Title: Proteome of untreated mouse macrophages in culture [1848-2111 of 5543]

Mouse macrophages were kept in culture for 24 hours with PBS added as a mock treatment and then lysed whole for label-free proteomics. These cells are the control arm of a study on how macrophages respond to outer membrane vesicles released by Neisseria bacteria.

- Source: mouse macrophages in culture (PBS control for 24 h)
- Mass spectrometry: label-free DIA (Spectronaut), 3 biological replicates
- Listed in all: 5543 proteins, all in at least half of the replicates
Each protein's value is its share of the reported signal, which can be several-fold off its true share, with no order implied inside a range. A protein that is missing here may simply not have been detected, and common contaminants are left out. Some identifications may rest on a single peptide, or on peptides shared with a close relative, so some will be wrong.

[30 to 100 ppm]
gene	name
Aarsd1	Alanyl-tRNA editing protein Aarsd1
Abcb1b	ATP-dependent translocase ABCB1
Abhd16a	Phosphatidylserine lipase ABHD16A
Acbd5	Acyl-CoA-binding domain-containing protein 5
Add3	Gamma-adducin
Adsl	Adenylosuccinate lyase
Afdn	Afadin
Afg3l2	Mitochondrial inner membrane m-AAA protease component AFG3L2
Aldh3a2	Aldehyde dehydrogenase family 3 member A2
Amfr	E3 ubiquitin-protein ligase AMFR
Ampd2	AMP deaminase 2
Ankrd17	Ankyrin repeat domain-containing protein 17
Ano6	Anoctamin-6
Ap1s1	AP-1 complex subunit sigma-1A
Arglu1	Arginine and glutamate-rich protein 1
Arhgap45	Rho GTPase-activating protein 45
Arhgef6	Rho guanine nucleotide exchange factor 6
Armc10	Armadillo repeat-containing protein 10
Arpp19	cAMP-regulated phosphoprotein 19
Atad3a	ATPase family AAA domain-containing protein 3A
Atxn10	Ataxin-10
B4galt5	Beta-1,4-galactosyltransferase 5
Babam1	BRISC and BRCA1-A complex member 1
Babam2	BRISC and BRCA1-A complex member 2
Bax	Apoptosis regulator BAX
Bcap29	B-cell receptor-associated protein 29
Bcas2	Pre-mRNA-splicing factor SPF27
Bop1	Ribosome biogenesis protein BOP1
Bphl	Serine hydrolase BPHL
Camk2g	Calcium/calmodulin-dependent protein kinase type II subunit gamma
Ccs	Copper chaperone for superoxide dismutase
Cd82	CD82 antigen
Cdk5rap3	CDK5 regulatory subunit-associated protein 3
Cggbp1	CGG triplet repeat-binding protein 1
Chmp5	Charged multivesicular body protein 5
Clcc1	Chloride channel CLIC-like protein 1
Cmc1	COX assembly mitochondrial protein homolog
Commd2	COMM domain-containing protein 2
Cops2	COP9 signalosome complex subunit 2
Cops4	COP9 signalosome complex subunit 4
Cops5	COP9 signalosome complex subunit 5
Cops7a	COP9 signalosome complex subunit 7a
Cpne2	Copine-2
Cpsf1	Cleavage and polyadenylation specificity factor subunit 1
Crat	Carnitine O-acetyltransferase
Crnkl1	Crooked neck-like protein 1
Csf1r	Macrophage colony-stimulating factor 1 receptor
Csnk1a1	Casein kinase I isoform alpha
Csnk2a1	Casein kinase II subunit alpha
Cspg4	Chondroitin sulfate proteoglycan 4
Cst3	Cystatin-C
Cstf2t	Cleavage stimulation factor subunit 2 tau variant
Ctps2	CTP synthase 2
Dbt	Lipoamide acyltransferase component of branched-chain alpha-keto acid dehydrogenase complex, mitochondrial
Dcps	m7GpppX diphosphatase
Ddt	D-dopachrome decarboxylase
Ddx18	ATP-dependent RNA helicase DDX18
Ddx41	Probable ATP-dependent RNA helicase DDX41
Dhfr	Dihydrofolate reductase
Dhrs7b	Dehydrogenase/reductase SDR family member 7B
Dhx30	ATP-dependent RNA helicase DHX30
Dkc1	H/ACA ribonucleoprotein complex subunit DKC1
Dnajb1	DnaJ homolog subfamily B member 1
Dnajc11	DnaJ homolog subfamily C member 11
Dnajc7	DnaJ homolog subfamily C member 7
Dock7	Dedicator of cytokinesis protein 7
Drg1	Developmentally-regulated GTP-binding protein 1
Dync1i2	Cytoplasmic dynein 1 intermediate chain 2
Dync1li2	Cytoplasmic dynein 1 light intermediate chain 2
Ebna1bp2	Probable rRNA-processing protein EBP2
Ech1	Delta(3,5)-Delta(2,4)-dienoyl-CoA isomerase, mitochondrial
Eif2s3x	Eukaryotic translation initiation factor 2 subunit 3, X-linked
Eloc	Elongin-C
Emc10	ER membrane protein complex subunit 10
Epb41	Protein 4.1
Epb41l1	Band 4.1-like protein 1
Epn1	Epsin-1
Exoc7	Exocyst complex component 7
Exoc8	Exocyst complex component 8
Exosc8	Exosome complex component RRP43
Fgd3	FYVE, RhoGEF and PH domain-containing protein 3
Fkbp4	Peptidyl-prolyl cis-trans isomerase FKBP4
Fkbp5	Peptidyl-prolyl cis-trans isomerase FKBP5
Fmr1	Fragile X messenger ribonucleoprotein 1
Fuom	Fucose mutarotase
Gak	Cyclin-G-associated kinase
Galk1	Galactokinase
Galk2	N-acetylgalactosamine kinase
Gar1	H/ACA ribonucleoprotein complex subunit 1
Gatad2a	Transcriptional repressor p66 alpha
Gck	Hexokinase-4
Gcsh	Glycine cleavage system H protein, mitochondrial
Gfus	GDP-L-fucose synthase
Gltp	Glycolipid transfer protein
Gng5	Guanine nucleotide-binding protein G(I)/G(S)/G(O) subunit gamma-5
Golga5	Golgin subfamily A member 5
Gpaa1	GPI-anchor transamidase component GPAA1
Grwd1	Glutamate-rich WD repeat-containing protein 1
Gskip	GSK3B-interacting protein
Gstp1	Glutathione S-transferase P 1
Gtpbp1	GTP-binding protein 1
Hacd3	Very-long-chain (3R)-3-hydroxyacyl-CoA dehydratase 3
Hck	Tyrosine-protein kinase HCK
Hsd17b7	3-keto-steroid reductase/17-beta-hydroxysteroid dehydrogenase 7
Hsdl1	Inactive hydroxysteroid dehydrogenase-like protein 1
Hspa13	Heat shock 70 kDa protein 13
Hspa14	Heat shock 70 kDa protein 14
Htatip2	Protein HTATIP2
Huwe1	E3 ubiquitin-protein ligase HUWE1
Isoc1	Isochorismatase domain-containing protein 1
Itga11	Integrin alpha-11
Itsn2	Intersectin-2
Jak1	Tyrosine-protein kinase JAK1
Kpna2	Importin subunit alpha-1
Lamtor3	Ragulator complex protein LAMTOR3
Lemd2	LEM domain-containing protein 2
Lgals8	Galectin-8
Lig1	DNA ligase 1
Lpcat1	Lysophosphatidylcholine acyltransferase 1
Lrrc47	Leucine-rich repeat-containing protein 47
Lsm14a	Protein LSM14 homolog A
Lxn	Latexin
Maoa	Amine oxidase [flavin-containing] A
Mbd3	Methyl-CpG-binding domain protein 3
Mecr	Enoyl-[acyl-carrier-protein] reductase, mitochondrial
Memo1	Protein MEMO1
Mgat2	Alpha-1,6-mannosyl-glycoprotein 2-beta-N-acetylglucosaminyltransferase
Micos13	MICOS complex subunit MIC13
Mindy1	Ubiquitin carboxyl-terminal hydrolase MINDY-1
Mki67	Proliferation marker protein Ki-67
Mkrn2	E3 ubiquitin-protein ligase makorin-2
Mmut	Methylmalonyl-CoA mutase, mitochondrial
Mospd2	Motile sperm domain-containing protein 2
Mpst	3-mercaptopyruvate sulfurtransferase
Mrpl37	Large ribosomal subunit protein mL37
Mrpl38	Large ribosomal subunit protein mL38
Mrps9	Small ribosomal subunit protein uS9m
Mtx2	Metaxin-2
Naa50	N-alpha-acetyltransferase 50
Ncf4	Neutrophil cytosol factor 4
Ndrg1	Protein NDRG1
Ndufa9	NADH dehydrogenase [ubiquinone] 1 alpha subcomplex subunit 9, mitochondrial
Ndufb1	NADH dehydrogenase [ubiquinone] 1 beta subcomplex subunit 1
Ndufb11	NADH dehydrogenase [ubiquinone] 1 beta subcomplex subunit 11, mitochondrial
Ndufb6	NADH dehydrogenase [ubiquinone] 1 beta subcomplex subunit 6
Ndufc2	NADH dehydrogenase [ubiquinone] 1 subunit C2
Ndufs4	NADH dehydrogenase [ubiquinone] iron-sulfur protein 4, mitochondrial
Necap1	Adaptin ear-binding coat-associated protein 1
Nipsnap3b	Protein NipSnap homolog 3B
Npepps	Puromycin-sensitive aminopeptidase
Nqo2	Ribosyldihydronicotinamide dehydrogenase [quinone]
Nt5c2	Cytosolic purine 5'-nucleotidase
Nt5c3b	7-methylguanosine phosphate-specific 5'-nucleotidase
Nubp2	Cytosolic Fe-S cluster assembly factor NUBP2
Nup50	Nuclear pore complex protein Nup50
Nup54	Nuclear pore complex protein Nup54
Nup88	Nuclear pore complex protein Nup88
Os9	Protein OS-9
P15092	
Pbrm1	Protein polybromo-1
Pctp	Phosphatidylcholine transfer protein
Pdhx	Pyruvate dehydrogenase protein X component, mitochondrial
Pfdn1	Prefoldin subunit 1
Pfdn6	Prefoldin subunit 6
Pla2g4a	Cytosolic phospholipase A2
Plaa	Phospholipase A-2-activating protein
Plxna1	Plexin-A1
Pnpt1	Polyribonucleotide nucleotidyltransferase 1, mitochondrial
Pofut1	GDP-fucose protein O-fucosyltransferase 1
Poldip3	Polymerase delta-interacting protein 3
Polr2h	DNA-directed RNA polymerases I, II, and III subunit RPABC3
Ppfibp1	Liprin-beta-1
Ppie	Peptidyl-prolyl cis-trans isomerase E
Ppme1	Protein phosphatase methylesterase 1
Ppp2r2a	Serine/threonine-protein phosphatase 2A 55 kDa regulatory subunit B alpha isoform
Ppp4c	Serine/threonine-protein phosphatase 4 catalytic subunit
Ppp4r3a	Serine/threonine-protein phosphatase 4 regulatory subunit 3A
Ppp6r3	Serine/threonine-protein phosphatase 6 regulatory subunit 3
Prkaa1	5'-AMP-activated protein kinase catalytic subunit alpha-1
Prkaca	cAMP-dependent protein kinase catalytic subunit alpha
Prpf4	U4/U6 small nuclear ribonucleoprotein Prp4
Prrc2c	Protein PRRC2C
Psip1	PC4 and SFRS1-interacting protein
Psmb10	Proteasome subunit beta type-10
Ptcd3	Small ribosomal subunit protein mS39
Ptprj	Receptor-type tyrosine-protein phosphatase eta
Pygl	Glycogen phosphorylase, liver form
Rab3a	Ras-related protein Rab-3A
Rab3gap1	Rab3 GTPase-activating protein catalytic subunit
Rab5b	Ras-related protein Rab-5B
Ralb	Ras-related protein Ral-B
Rbm17	Splicing factor 45
Rbpj	Recombining binding protein suppressor of hairless
Rexo2	Oligoribonuclease, mitochondrial
Rgs10	Regulator of G-protein signaling 10
Rpa3	Replication protein A 14 kDa subunit
Rpf2	Ribosome production factor 2 homolog
Rpl30	Large ribosomal subunit protein eL30
Rras	Ras-related protein R-Ras
Rrp12	RRP12-like protein
Sec23a	Protein transport protein Sec23A
Sec23ip	SEC23-interacting protein
Sh3kbp1	SH3 domain-containing kinase-binding protein 1
Siae	Sialate O-acetylesterase
Slc25a22	Mitochondrial glutamate carrier 1
Slc35b2	Adenosine 3'-phospho 5'-phosphosulfate transporter 1
Smap	Small acidic protein
Smarcb1	SWI/SNF-related matrix-associated actin-dependent regulator of chromatin subfamily B member 1
Smarcd2	SWI/SNF-related matrix-associated actin-dependent regulator of chromatin subfamily D member 2
Snap29	Synaptosomal-associated protein 29
Snrnp40	U5 small nuclear ribonucleoprotein 40 kDa protein
Snx24	Sorting nexin-24
Snx8	Sorting nexin-8
Spag7	Sperm-associated antigen 7
Sphk2	Sphingosine kinase 2
Stard3nl	STARD3 N-terminal-like protein
Sting1	Stimulator of interferon genes protein
Strn	Striatin
Sumf2	Inactive C-alpha-formylglycine-generating enzyme 2
Syap1	Synapse-associated protein 1
Sympk	Symplekin
Tbc1d15	TBC1 domain family member 15
Tbcd	Tubulin-specific chaperone D
Tcof1	Treacle protein
Tfrc	Transferrin receptor protein 1
Thop1	Thimet oligopeptidase
Tm9sf1	Transmembrane 9 superfamily member 1
Tmem167a	Protein kish-A
Tmem214	Transmembrane protein 214
Trim14	Tripartite motif-containing protein 14
Trim25	E3 ubiquitin/ISG15 ligase TRIM25
Trip12	E3 ubiquitin-protein ligase TRIP12
Trnt1	CCA tRNA nucleotidyltransferase 1, mitochondrial
Ttll12	Tubulin--tyrosine ligase-like protein 12
Txn2	Thioredoxin, mitochondrial
Txnrd2	Thioredoxin reductase 2, mitochondrial
Tyms	Thymidylate synthase
Ube2g2	Ubiquitin-conjugating enzyme E2 G2
Ube2z	Ubiquitin-conjugating enzyme E2 Z
Ubqln1	Ubiquilin-1
Ubqln2	Ubiquilin-2
Ufc1	Ubiquitin-fold modifier-conjugating enzyme 1
Ufsp2	Ufm1-specific protease 2
Umps	Uridine 5'-monophosphate synthase
Usp15	Ubiquitin carboxyl-terminal hydrolase 15
Usp4	Ubiquitin carboxyl-terminal hydrolase 4
Usp7	Ubiquitin carboxyl-terminal hydrolase 7
Vamp8	Vesicle-associated membrane protein 8
Vps16	Vacuolar protein sorting-associated protein 16 homolog
Vps26b	Vacuolar protein sorting-associated protein 26B
Vps35l	VPS35 endosomal protein-sorting factor-like
Vps36	Vacuolar protein-sorting-associated protein 36
Vps39	Vam6/Vps39-like protein
Vwa8	von Willebrand factor A domain-containing protein 8
Wbp2	WW domain-binding protein 2
Wdr91	WD repeat-containing protein 91
Wnk1	Serine/threonine-protein kinase WNK1
Wtap	Pre-mRNA-splicing regulator WTAP
Xpo4	Exportin-4
Xpot	Exportin-T
Yipf3	Protein YIPF3
Ythdf3	YTH domain-containing family protein 3
Zcchc8	Zinc finger CCHC domain-containing protein 8
Zyx	Zyxin